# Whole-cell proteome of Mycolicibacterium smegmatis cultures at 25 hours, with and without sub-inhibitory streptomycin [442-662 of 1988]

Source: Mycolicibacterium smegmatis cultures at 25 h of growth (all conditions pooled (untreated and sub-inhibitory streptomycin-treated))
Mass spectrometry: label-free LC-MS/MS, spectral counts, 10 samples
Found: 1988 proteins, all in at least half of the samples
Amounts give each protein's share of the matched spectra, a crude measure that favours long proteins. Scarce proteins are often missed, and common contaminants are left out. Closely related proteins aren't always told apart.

| Symbol | Protein name | Abundance (%) |
| --- | --- | --- |
| MSMEG_4906 | ThiS family protein | 0.063 |
| rplX | Large ribosomal subunit protein uL24 | 0.063 |
| MSMEG_5081 | DUF3117 domain-containing protein | 0.063 |
| hisS | histidyl-tRNA synthetase | 0.063 |
| sufC | FeS assembly ATPase SufC | 0.062 |
| MSMEG_2763 | dUTPase | 0.062 |
| MSMEG_5061 | Bacterial extracellular solute-binding protein | 0.062 |
| MSMEG_5520 | Luciferase-like domain-containing protein | 0.062 |
| MSMEG_4321 | DUF3052 domain-containing protein | 0.062 |
| secA2 | Protein translocase subunit SecA 2 | 0.062 |
| rmlB | dTDP-glucose 4,6-dehydratase | 0.062 |
| argG | Argininosuccinate synthase | 0.061 |
| rpoZ | DNA-directed RNA polymerase subunit omega | 0.061 |
| ppk | polyphosphate kinase | 0.061 |
| MSMEG_5184 | alpha-methylacyl-CoA racemase, putative | 0.061 |
| rplS | Large ribosomal subunit protein bL19 | 0.061 |
| MSMEG_4553 | GAF domain, putative | 0.061 |
| MSMEG_2974 | peptidyl-prolyl cis-trans isomerase, cyclophilin-type | 0.061 |
| nadA | quinolinate synthetase complex, A subunit | 0.061 |
| MSMEG_1047 | Nudix hydrolase | 0.061 |
| MSMEG_1635 | nitroreductase family protein | 0.061 |
| pyrH | Uridylate kinase | 0.061 |
| MSMEG_1028 | Geranylgeranyl reductase | 0.061 |
| MSMEG_5276 | enoyl-CoA hydratase | 0.06 |
| MSMEG_3641 | VWFA domain-containing protein | 0.06 |
| MSMEG_6329 | Glycolipid-binding family protein | 0.06 |
| MSMEG_4240 | polyprenyl synthetase | 0.06 |
| MSMEG_6038 | pigment production hydroxylase | 0.06 |
| MSMEG_5258 | steroid delta-isomerase | 0.06 |
| MSMEG_5479 | type I antifreeze protein | 0.06 |
| MSMEG_6425 | rhodanese-like domain protein | 0.06 |
| MSMEG_1682 | flavin-containing monooxygenase FMO | 0.06 |
| MSMEG_0645 | putative beta-1,3-glucanase | 0.06 |
| MSMEG_2081 | putative acyl-CoA dehydrogenase | 0.06 |
| MSMEG_6024 | acetoacetyl-CoA synthase | 0.059 |
| hisC | Histidinol-phosphate aminotransferase | 0.059 |
| MSMEG_3605 | sorbitol dehydrogenase | 0.059 |
| glgB | 1,4-alpha-glucan branching enzyme GlgB | 0.059 |
| MSMEG_1642 | ABC transporter, ATP-binding protein | 0.059 |
| MSMEG_2410 | putative serine-threonine protein kinase | 0.059 |
| MSMEG_6282 | KanY protein | 0.059 |
| hemE | Uroporphyrinogen decarboxylase | 0.059 |
| rne | Ribonuclease E | 0.059 |
| MSMEG_4210 | secreted protein | 0.058 |
| MSMEG_5871 | HIT family protein | 0.058 |
| MSMEG_2641 | enoyl-CoA hydratase | 0.058 |
| MSMEG_0690 | iron-sulfur cluster-binding protein | 0.058 |
| cynT | Carbonic anhydrase | 0.058 |
| MSMEG_1374 | ribose ABC transporter, periplasmic binding protein | 0.057 |
| MSMEG_3864 |  | 0.057 |
| upp | uracil phosphoribosyltransferase | 0.057 |
| MSMEG_5225 | Lipid droplet-associated protein | 0.057 |
| MSMEG_0930 | serine 3-dehydrogenase | 0.057 |
| MSMEG_1479 | Putative S-adenosyl-L-methionine-dependent methyltransferase MSMEG_1479/MSMEI_1443 | 0.057 |
| MSMEG_4709 | enoyl-CoA hydratase | 0.057 |
| MSMEG_2528 | glycerate kinase | 0.057 |
| MSMEG_1387 | putative acyl-CoA dehydrogenase | 0.057 |
| MSMEG_4907 | Mov34/MPN/PAD-1 family protein | 0.057 |
| thrS | Threonine--tRNA ligase | 0.057 |
| MSMEG_5795 | 4-amino-4-deoxychorismate lyase | 0.056 |
| rnj | Ribonuclease J | 0.056 |
| MSMEG_3595 | Uncharacterized protein | 0.056 |
| MSMEG_5431 | ribosomal protein L25, Ctc-form | 0.056 |
| rplM | Large ribosomal subunit protein uL13 | 0.056 |
| argF | Ornithine carbamoyltransferase | 0.056 |
| MSMEG_3430 | SAM-dependent methyltransferase | 0.056 |
| xypA | Xylitol-binding protein | 0.056 |
| MSMEG_5442 | glutamate dehydrogenase | 0.056 |
| MSMEG_5250 | CalR9 protein | 0.056 |
| MSMEG_0084 | phosphocarrier protein hpr | 0.056 |
| thiE | Thiamine-phosphate synthase | 0.056 |
| MSMEG_2027 | Nitroreductase | 0.056 |
| MSMEG_1051 | Immunogenic protein MPB64/MPT64 | 0.055 |
| mazG | Nucleoside triphosphate pyrophosphohydrolase | 0.055 |
| argH | Argininosuccinate lyase | 0.055 |
| ung | Uracil-DNA glycosylase | 0.055 |
| MSMEG_3095 | D-ribose-binding periplasmic protein | 0.055 |
| MSMEG_0948 | UPF0336 protein MSMEG_0948 | 0.055 |
| MSMEG_6412 | Uncharacterized protein | 0.054 |
| MSMEG_1039 | Periplasmic binding protein | 0.054 |
| MSMEG_2766 | DUF3710 domain-containing protein | 0.054 |
| pdxH | Pyridoxine/pyridoxamine 5'-phosphate oxidase | 0.054 |
| MSMEG_2940 | Probable transcriptional regulatory protein MSMEG_2940/MSMEI_2866 | 0.054 |
| MSMEG_6752 | endoglucanase A | 0.054 |
| MSMEG_4299 | enoyl-CoA hydratase/isomerase | 0.054 |
| dapE | Succinyl-diaminopimelate desuccinylase | 0.054 |
| MSMEG_0158 | formyl-coenzyme A transferase | 0.054 |
| MSMEG_6907 | MmcI protein | 0.054 |
| MSMEG_2201 | ZbpA protein | 0.054 |
| MSMEG_3733 | Glutathione peroxidase | 0.054 |
| metXA | Homoserine O-acetyltransferase | 0.054 |
| argC | N-acetyl-gamma-glutamyl-phosphate reductase | 0.054 |
| infC | translation initiation factor IF-3 | 0.053 |
| MSMEG_6630 | Uncharacterized protein MSMEG_6630 | 0.053 |
| MSMEG_0768 | Rhodanese domain-containing protein | 0.053 |
| MSMEG_4296 | Protease | 0.053 |
| MSMEG_6585 | acyl-CoA dehydrogenase | 0.053 |
| MSMEG_2079 | alcohol dehydrogenase | 0.053 |
| dnaJ | chaperone protein DnaJ | 0.053 |
| pyrG | CTP synthase | 0.053 |
| rimP | Ribosome maturation factor RimP | 0.053 |
| MSMEG_2744 | thymidylate synthase | 0.053 |
| MSMEG_2421 | OsmC-like protein | 0.053 |
| MSMEG_4753 | thioredoxin-dependent peroxiredoxin | 0.053 |
| MSMEG_6280 | Nucleoid-associated protein MSMEG_6280 | 0.053 |
| MSMEG_2746 | Conserved hypothetical alanine and leucine rich protein | 0.053 |
| MSMEG_5676 | citrate synthase | 0.052 |
| nadE | glutamine-dependent NAD+ synthetase | 0.052 |
| MSMEG_1701 | purine nucleotide phosphorylase | 0.052 |
| coaD | Phosphopantetheine adenylyltransferase | 0.052 |
| MSMEG_4755 | peptidase M20 | 0.052 |
| MSMEG_2688 | antibiotic biosynthesis monooxygenase domain protein | 0.052 |
| MSMEG_0899 | prolyl oligopeptidase family protein | 0.052 |
| MSMEG_2033 | Oxidoreductase, zinc-binding dehydrogenase family protein | 0.052 |
| MSMEG_1090 | Amidase | 0.052 |
| MSMEG_1947 | Glutaredoxin domain-containing protein | 0.052 |
| MSMEG_4112 | cyclohexanecarboxylate-CoA ligase | 0.052 |
| MSMEG_5058 | ABC transporter, ATP-binding protein SugC | 0.051 |
| MSMEG_6783 | integral membrane protein | 0.051 |
| dapB | 4-hydroxy-tetrahydrodipicolinate reductase | 0.051 |
| MSMEG_1417 | glyoxalase family protein | 0.051 |
| MSMEG_3574 | TPR domain protein | 0.051 |
| mshC | L-cysteine:1D-myo-inositol 2-amino-2-deoxy-alpha-D-glucopyranoside ligase | 0.051 |
| MSMEG_4342 | metallo-beta-lactamase family protein | 0.051 |
| ligA | DNA ligase A | 0.051 |
| glmM | Phosphoglucosamine mutase | 0.051 |
| MSMEG_6191 | translation initiation inhibitor | 0.051 |
| MSMEG_3540 | Uncharacterized protein | 0.051 |
| purT | phosphoribosylglycinamide formyltransferase 2 | 0.051 |
| MSMEG_2416 | Cell division initiation protein | 0.051 |
| MSMEG_5404 | propionate--CoA ligase | 0.05 |
| MSMEG_4537 | major membrane protein I | 0.05 |
| MSMEG_4232 |  | 0.05 |
| MSMEG_5086 | very-long-chain acyl-CoA synthetase | 0.05 |
| lexA | LexA repressor | 0.05 |
| MSMEG_4401 | phosphonoacetaldehyde hydrolase | 0.05 |
| rpsQ | Small ribosomal subunit protein uS17 | 0.05 |
| MSMEG_4688 | Uncharacterized protein | 0.05 |
| MSMEG_0401 | putative non-ribosomal peptide synthase | 0.049 |
| MSMEG_2111 | Secreted chorismate mutase | 0.049 |
| MSMEG_5006 | phosphohistidine phosphatase | 0.049 |
| infB | translation initiation factor IF-2 | 0.049 |
| argD | Acetylornithine aminotransferase | 0.049 |
| MSMEG_4957 | homoserine dehydrogenase | 0.049 |
| tyrS | tyrosyl-tRNA synthetase | 0.049 |
| rpsS | Small ribosomal subunit protein uS19 | 0.049 |
| MSMEG_3034 | Metallopeptidase, M24 family protein | 0.049 |
| MSMEG_3489 | SGNH hydrolase-type esterase domain-containing protein | 0.049 |
| mmpL3 | Trehalose monomycolate exporter MmpL3 | 0.049 |
| MSMEG_1017 | Glutaredoxin-like protein NrdH | 0.048 |
| MSMEG_1383 | endonuclease IV | 0.048 |
| MSMEG_0629 | trans-aconitate 2-methyltransferase | 0.048 |
| dut | Deoxyuridine 5'-triphosphate nucleotidohydrolase | 0.048 |
| esxA | ESAT-6-like protein EsxA | 0.048 |
| MSMEG_5154 | DUF1059 domain-containing protein | 0.048 |
| MSMEG_2511 | siderophore utilization protein | 0.048 |
| rpe | ribulose-phosphate 3-epimerase | 0.048 |
| MSMEG_2010 | stress responsive A/B Barrel Domain superfamily protein | 0.048 |
| MSMEG_2529 | glyoxylate reductase | 0.048 |
| rplQ | Large ribosomal subunit protein bL17 | 0.048 |
| MSMEG_6772 | homoserine O-acetyltransferase | 0.048 |
| MSMEG_4908 | endo-type 6-aminohexanoate oligomer hydrolase | 0.047 |
| MSMEG_4632 | saccharopine dehydrogenase | 0.047 |
| MSMEG_2436 | conserved hypothetical protein | 0.047 |
| MSMEG_5073 | Putative O-methyltransferase MSMEG_5073/MSMEI_4947 | 0.047 |
| MSMEG_3753 | Hydrolase | 0.047 |
| MSMEG_0373 | 3-ketoacyl-CoA thiolase | 0.047 |
| carB | carbamoyl-phosphate synthase, large subunit | 0.047 |
| MSMEG_6241 | ATPase associated with various cellular activities, AAA-5 | 0.047 |
| MSMEG_6285 | DNA polymerase III gamma/tau subunit | 0.047 |
| MSMEG_0317 | conserved hypothetical protein | 0.046 |
| MSMEG_6822 | beta-lactamase | 0.046 |
| MSMEG_5064 | malyl-CoA lyase | 0.046 |
| MSMEG_0146 | mosc domain protein | 0.046 |
| MSMEG_0636 | SnoaL-like domain-containing protein | 0.046 |
| MSMEG_3419 | Ferritin-like domain-containing protein | 0.046 |
| mshB | 1D-myo-inositol 2-acetamido-2-deoxy-alpha-D-glucopyranoside deacetylase | 0.046 |
| mftD | Pre-mycofactocin synthase | 0.046 |
| MSMEG_5191 | siderophore binding protein | 0.046 |
| MSMEG_6105 | cell division protein | 0.046 |
| cmk | cytidylate kinase | 0.046 |
| lysA | Diaminopimelate decarboxylase | 0.046 |
| MSMEG_4871 | 3-hydroxyacyl-CoA dehydrogenase type-2 | 0.046 |
| MSMEG_5414 | septum formation initiator subfamily protein, putative | 0.046 |
| MSMEG_2382 | 5-carboxymethyl-2-hydroxymuconate delta-isomerase | 0.046 |
| MSMEG_0717 | aldose 1-epimerase subfamily protein | 0.046 |
| mqo | Probable malate:quinone oxidoreductase | 0.046 |
| MSMEG_5725 | PLP-dependent aminotransferases | 0.046 |
| thiG | Thiazole synthase | 0.046 |
| MSMEG_6524 | ABC Polyamine/Opine/Phosphonate transporter, periplasmic ligand binding protein | 0.045 |
| MSMEG_1546 | coenzyme B12-dependent glycerol dehydrogenase small subunit | 0.045 |
| MSMEG_2426 | nitrogen regulatory protein P-II | 0.045 |
| MSMEG_5016 | conserved domain protein | 0.045 |
| MSMEG_3127 | conserved protein, DUF59 | 0.045 |
| chdC | Coproheme decarboxylase | 0.045 |
| MSMEG_2261 | DUF1641 domain-containing protein | 0.045 |
| MSMEG_0441 | Mycothiol-dependent maleylpyruvate isomerase metal-binding domain-containing protein | 0.045 |
| MSMEG_0095 | Putative S-adenosyl-L-methionine-dependent methyltransferase MSMEG_0095/MSMEI_0092 | 0.045 |
| hemC | porphobilinogen deaminase | 0.045 |
| MSMEG_3513 | enhanced intracellular survival protein | 0.045 |
| MSMEG_6373 | 3-keto-5-aminohexanoate cleavage enzyme | 0.045 |
| MSMEG_0309 | aldehyde dehydrogenase family protein | 0.045 |
| MSMEG_5536 | Intracellular chorismate mutase | 0.045 |
| sppA | signal peptide peptidase SppA, 67K type | 0.045 |
| mmsB | 3-hydroxyisobutyrate dehydrogenase | 0.045 |
| MSMEG_3741 | transcriptional regulator | 0.044 |
| MSMEG_1049 | Methyltransferase, UbiE/COQ5 family protein | 0.044 |
| MSMEG_5717 | pyridoxamine 5'-phosphate oxidase family protein | 0.044 |
| rnc | Ribonuclease 3 | 0.044 |
| MSMEG_2070 | acyl-CoA dehydrogenase family protein | 0.044 |
| inhA | Enoyl-[acyl-carrier-protein] reductase [NADH] | 0.044 |
| gyrB | DNA gyrase subunit B | 0.044 |
| MSMEG_5792 | Peroxynitrite isomerase 2 | 0.044 |
| MSMEG_1296 | Uricase | 0.044 |
| pta | phosphate acetyltransferase | 0.044 |
| ectB | diaminobutyrate--2-oxoglutarate aminotransferase | 0.043 |
| MSMEG_0366 | Uncharacterized protein | 0.043 |
| glpK | glycerol kinase | 0.043 |
| rpsC | Small ribosomal subunit protein uS3 | 0.043 |
| msrA | methionine-S-sulfoxide reductase | 0.043 |
| MSMEG_6407 | Cof-like hydrolase | 0.043 |